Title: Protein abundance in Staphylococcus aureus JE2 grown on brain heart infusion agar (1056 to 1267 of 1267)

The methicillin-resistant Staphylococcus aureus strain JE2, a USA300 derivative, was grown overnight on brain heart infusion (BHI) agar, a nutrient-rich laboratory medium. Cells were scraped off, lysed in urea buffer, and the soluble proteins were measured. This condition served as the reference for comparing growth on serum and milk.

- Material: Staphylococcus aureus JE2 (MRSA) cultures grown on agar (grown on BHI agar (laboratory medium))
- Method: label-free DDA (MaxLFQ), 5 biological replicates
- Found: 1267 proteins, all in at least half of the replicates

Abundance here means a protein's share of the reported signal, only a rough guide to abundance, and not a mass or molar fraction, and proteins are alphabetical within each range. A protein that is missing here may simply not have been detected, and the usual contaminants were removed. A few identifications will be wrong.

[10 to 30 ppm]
- A0A0H2XG72 (D-serine/D-alanine/glycine transporter)
- acpS (Holo-[acyl-carrier-protein] synthase)
- addA (ATP-dependent helicase/nuclease subunit A)
- arcB (Ornithine carbamoyltransferase)
- arcC3 (Carbamate kinase 3)
- arlS (Signal transduction histidine-protein kinase ArlS)
- aroA (3-phosphoshikimate 1-carboxyvinyltransferase)
- arsC (Arsenate reductase)
- birA (Bifunctional ligase/repressor BirA)
- cca (CCA-adding enzyme)
- cls (Cardiolipin synthase)
- cobB (NAD-dependent protein deacetylase)
- copA (Copper-exporting P-type ATPase)
- dacA (Diadenylate cyclase)
- dnaE (DNA polymerase III subunit alpha)
- engB (Probable GTP-binding protein EngB)
- essB (Type VII secretion system protein EssB)
- fmtC (Phosphatidylglycerol lysyltransferase)
- folK (2-amino-4-hydroxy-6-hydroxymethyldihydropteridine diphosphokinase)
- ftsK (DNA translocase FtsK)
- glcT (Protein GlcT)
- gltT (Proton/sodium-glutamate symport protein)
- gntK (Gluconate kinase)
- hemD (Uroporphyrinogen-III synthase)
- hptR (Transcriptional regulatory protein HptR)
- ispE (Putative 4-diphosphocytidyl-2-C-methyl-D-erythritol kinase)
- lpl3 (Uncharacterized lipoprotein SAUSA300_0415)
- lyrA (Lysostaphin resistance protein A)
- lytN (Probable cell wall hydrolase LytN)
- mazF (Endoribonuclease MazF)
- mnhA1 (Na(+)/H(+) antiporter subunit A1)
- mnhD1 (Na(+)/H(+) antiporter subunit D1)
- mnhE1 (Na(+)/H(+) antiporter subunit E1)
- moaC (Cyclic pyranopterin monophosphate synthase)
- moaE (Molybdopterin synthase catalytic subunit)
- mobB (Molybdopterin-guanine dinucleotide biosynthesis protein B)
- mscL (Large-conductance mechanosensitive channel)
- murQ (N-acetylmuramic acid 6-phosphate etherase)
- mutL (DNA mismatch repair protein MutL)
- mutS2 (Endonuclease MutS2)
- pbp4 (Penicillin-binding protein 4)
- pheA (prephenate dehydratase)
- potA (Spermidine/putrescine import ATP-binding protein PotA)
- priA (Primosomal protein N)
- ptpB (Low molecular weight protein-tyrosine-phosphatase PtpB)
- purC (Phosphoribosylaminoimidazole-succinocarboxamide synthase)
- purD (Phosphoribosylamine--glycine ligase)
- purE (N5-carboxyaminoimidazole ribonucleotide mutase)
- purK (N5-carboxyaminoimidazole ribonucleotide synthase)
- queC (7-cyano-7-deazaguanine synthase)
- queF (NADPH-dependent 7-cyano-7-deazaguanine reductase)
- recD2 (ATP-dependent RecD2 DNA helicase)
- recJ (Single-stranded-DNA-specific exonuclease RecJ)
- rimP (Ribosome maturation factor RimP)
- rnhC (Ribonuclease HIII)
- rsmI (Ribosomal RNA small subunit methyltransferase I)
- ruvB (Holliday junction branch migration complex subunit RuvB)
- SAUSA300_0041 (ACP synthase)
- SAUSA300_0181 (Putative long chain fatty acid-CoA ligase VraA)
- SAUSA300_0195 (RpiR family transcriptional regulator)
- SAUSA300_0203 (Putative lipoprotein)
- SAUSA300_0248 (Putative teichoic acid biosynthesis protein F)
- SAUSA300_0308 (Putative hemin transport system permease protein HrtB)
- SAUSA300_0317 (MurR/RpiR family transcriptional regulator)
- SAUSA300_0339 (Luciferase-like domain-containing protein)
- SAUSA300_0362 (Mechanosensitive ion channel family protein)
- SAUSA300_0363 (Cytosolic protein)
- SAUSA300_0384 (Uncharacterized protein)
- SAUSA300_0406 (Putative restriction/modification system specificity protein)
- SAUSA300_0462 (Uncharacterized protein)
- SAUSA300_0485 (Cell-division initiation protein)
- SAUSA300_0518 (NYN domain-containing protein)
- SAUSA300_0542 (Deoxynucleoside kinase family protein)
- SAUSA300_0568 (Integral membrane protein)
- SAUSA300_0574 (phosphomevalonate kinase)
- SAUSA300_0576 (Putative Pyridine nucleotide-disulphide oxidoreductase)
- SAUSA300_0628 (Glycerol-3-phosphate cytidylyltransferase)
- SAUSA300_0641 (Putative lipase/esterase)
- SAUSA300_0656 (DUF985 domain-containing protein)
- SAUSA300_0673 (Cobalamin synthesis protein/P47K family protein)
- SAUSA300_0679 (Uncharacterized protein)
- SAUSA300_0683 (Lactose phosphotransferase system repressor)
- SAUSA300_0701 (Carboxyltransferase domain-containing protein)
- SAUSA300_0702 (Urea amidolyase-related protein)
- SAUSA300_0740 (HD domain-containing protein)
- SAUSA300_0807 (Pathogenicity island protein)
- SAUSA300_0825 (Probable nitronate monooxygenase)
- SAUSA300_0828 (5-nucleotidase family protein)
- SAUSA300_0907 (GTP pyrophosphokinase)
- SAUSA300_0913 (Putative membrane protein)
- SAUSA300_0952 (Aminotransferase)
- SAUSA300_1007 (Inositol monophosphatase family protein)
- SAUSA300_1022 (DUF7147 domain-containing protein)
- SAUSA300_1088 (Glyoxalase family protein)
- SAUSA300_1116 (Thiamine pyrophosphokinase)
- SAUSA300_1216 (Cardiolipin synthase)
- SAUSA300_1231 (Gamma-aminobutyrate permease)
- SAUSA300_1252 (Amino acid carrier protein)
- SAUSA300_1272 (Uncharacterized protein)
- SAUSA300_1334 (Putative membrane protein)
- SAUSA300_1344 (Putative DNA replication protein DnaD)
- SAUSA300_1359 (Polyprenyl synthetase)
- SAUSA300_1361 (Heptaprenyl pyrophosphate synthase subunit A)
- SAUSA300_1532 (Iron transporter)
- SAUSA300_1580 (Bacterial luciferase family protein)
- SAUSA300_1623 (Uncharacterized protein)
- SAUSA300_1716 (FAD-dependent urate hydroxylase HpyO/Asp monooxygenase CreE-like FAD/NAD(P)-binding domain-containing protein)
- SAUSA300_1785 (Putative ABC transporter protein EcsB)
- SAUSA300_1867 (Cell wall-active antibiotics response LiaF-like C-terminal domain-containing protein)
- SAUSA300_1870 (UPF0421 protein SAUSA300_1870)
- SAUSA300_1892 (UPF0316 protein SAUSA300_1892)
- SAUSA300_1906 (DUF4097 domain-containing protein)
- SAUSA300_1962 (PhiPVL ORF39-like protein)
- SAUSA300_1976 (Probable succinyl-diaminopimelate desuccinylase)
- SAUSA300_1978 (Ferric hydroxamate receptor)
- SAUSA300_2004 (Gcp-like domain-containing protein)
- SAUSA300_2031 (YdbS-like PH domain-containing protein)
- SAUSA300_2068 (UPF0340 protein SAUSA300_2068)
- SAUSA300_2070 (Threonylcarbamoyl-AMP synthase)
- SAUSA300_2080 (Uncharacterized protein)
- SAUSA300_2140 (D-ornithine--citrate ligase SfnaD)
- SAUSA300_2143 (DUF2273 domain-containing protein)
- SAUSA300_2159 (Aldo/keto reductase family protein)
- SAUSA300_2269 (Uncharacterized protein)
- SAUSA300_2271 (Phosphosugar-binding transcriptional regulator)
- SAUSA300_2284 (Uncharacterized protein)
- SAUSA300_2289 (DUF805 domain-containing protein)
- SAUSA300_2314 (CDP-glycerol glycerophosphotransferase family protein)
- SAUSA300_2325 (Uncharacterized protein)
- SAUSA300_2352 (Putative mRNA interferase YoeB)
- SAUSA300_2380 (Bacterial transcription activator effector binding domain-containing protein)
- SAUSA300_2430 (Uncharacterized lipoprotein SAUSA300_2430)
- SAUSA300_2436 (Putative cell wall surface anchor family protein)
- SAUSA300_2496 (D-lactate dehydrogenase)
- SAUSA300_2514 (DUF2316 family protein)
- SAUSA300_2553 (precorrin-2 dehydrogenase)
- SAUSA300_2554 (Sulfite reductase flavoprotein)
- SAUSA300_2563 (Putative transcriptional regulator)
- scpB (Segregation and condensation protein B)
- smpB (SsrA-binding protein)
- srrB (Sensor protein SrrB)
- tcaR (Transcriptional regulator TcaR)
- treR (Trehalose operon repressor)
- trmR (tRNA 5-hydroxyuridine methyltransferase)
- tsaD (tRNA N6-adenosine threonylcarbamoyltransferase)
- ureG (Urease accessory protein UreG)
- uvrC (UvrABC system protein C)
- walK (Sensor protein kinase WalK)
- whiA (Probable cell division protein WhiA)
- xseA (Exodeoxyribonuclease 7 large subunit)

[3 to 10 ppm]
- acsA (Putative long chain fatty acid-CoA ligase VraA)
- addB (ATP-dependent helicase/deoxyribonuclease subunit B)
- arcC1 (Carbamate kinase 1)
- argG (Argininosuccinate synthase)
- argH (Argininosuccinate lyase)
- aroD (3-dehydroquinate dehydratase)
- aroK (Shikimate kinase)
- dabA (Probable inorganic carbon transporter subunit DabA)
- fhuA (Ferrichrome transport ATP-binding protein fhuA)
- hssS (Heme sensor protein HssS)
- ilvC (Ketol-acid reductoisomerase (NADP(+)))
- isdB (Iron-regulated surface determinant protein B)
- metN2 (Methionine import ATP-binding protein MetN 2)
- mgt (Monofunctional glycosyltransferase)
- pgsA (CDP-diacylglycerol--glycerol-3-phosphate 3-phosphatidyltransferase)
- purF (Amidophosphoribosyltransferase)
- purQ (Phosphoribosylformylglycinamidine synthase subunit PurQ)
- pxpA (5-oxoprolinase subunit A)
- queE (7-carboxy-7-deazaguanine synthase)
- radA (DNA repair protein RadA)
- rbsD (D-ribose pyranase)
- SAUSA300_0081 (TIGR04141 family sporadically distributed protein)
- SAUSA300_0100 (Uncharacterized lipoprotein SAUSA300_0100)
- SAUSA300_0175 (Putative lipoprotein)
- SAUSA300_0587 (DUF443 domain-containing protein)
- SAUSA300_0730 (Uncharacterized membrane protein SAUSA300_0730)
- SAUSA300_0788 (Nitroreductase family protein)
- SAUSA300_1174 (DUF3388 domain-containing protein)
- SAUSA300_1226 (Homoserine dehydrogenase)
- SAUSA300_1437 (PhiSLT ORF204-like protein)
- SAUSA300_1440 (Lipoprotein)
- SAUSA300_1479 (Transposon-related protein)
- SAUSA300_1560 (Uncharacterized protein)
- SAUSA300_1631 (Replication initiation and membrane attachment protein)
- SAUSA300_1671 (HAD family hydrolase)
- SAUSA300_1701 (NAD(P)/FAD-dependent oxidoreductase)
- SAUSA300_1740 (DUF4352 domain-containing protein)
- SAUSA300_2041 (Uncharacterized protein)
- SAUSA300_2086 (Uncharacterized protein)
- SAUSA300_2138 (Siderophore biosynthesis protein)
- SAUSA300_2169 (Uncharacterized protein)
- SAUSA300_2313 (L-lactate permease)
- SAUSA300_2404 (Glutamate synthase domain-containing protein)
- SAUSA300_2547 (HTH-type transcriptional regulator)
- SAUSA300_2557 (ABC transporter protein)
- SAUSA300_2559 (DNA-binding response regulator)
- thiM (Hydroxyethylthiazole kinase)

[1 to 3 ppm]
- fadD (Acyl-CoA dehydrogenase FadD)
- hisA (1-(5-phosphoribosyl)-5-[(5-phosphoribosylamino)methylideneamino] imidazole-4-carboxamide isomerase)
- hrcA (Heat-inducible transcription repressor HrcA)
- menC (o-succinylbenzoate synthase)
- purM (Phosphoribosylformylglycinamidine cyclo-ligase)
- purN (Phosphoribosylglycinamide formyltransferase)
- SAUSA300_0226 (enoyl-CoA hydratase)
- SAUSA300_0414 (Uncharacterized lipoprotein SAUSA300_0414)
- SAUSA300_1291 (Uncharacterized hydrolase SAUSA300_1291)
- SAUSA300_2279 (LysR family regulatory protein)
- SAUSA300_2497 (Aminotransferase)
- thrB (Homoserine kinase)

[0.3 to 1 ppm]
- isdE (High-affinity heme uptake system protein IsdE)
- metE (5-methyltetrahydropteroyltriglutamate--homocysteine methyltransferase)
- SAUSA300_1106 (Putative lipoprotein)